## P15981 SLA class II histocompatibility antigen, DQ haplotype D alpha chain in Sus scrofa

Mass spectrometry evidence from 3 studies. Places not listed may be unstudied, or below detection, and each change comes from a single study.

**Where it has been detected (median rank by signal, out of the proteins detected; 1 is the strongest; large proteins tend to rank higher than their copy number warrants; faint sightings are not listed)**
• lung	#300 of 6100 (1 study)
• proximal colon	#250 of 3500 (1 study)
• cecum	#550 of 3500 (1 study)
• distal colon	#570 of 3200 (1 study)
• duodenum	#1200 of 3500 (1 study)
• stomach pylorus	#1400 of 3000 (1 study)
• jejunum	#2000 of 3500 (1 study)
• pancreas	#3400 of 6900 (1 study)

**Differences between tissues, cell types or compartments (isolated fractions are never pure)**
• jejunum vs proximal colon [gastrointestinal mucus of adult pig]: 1.5x lower (n=3)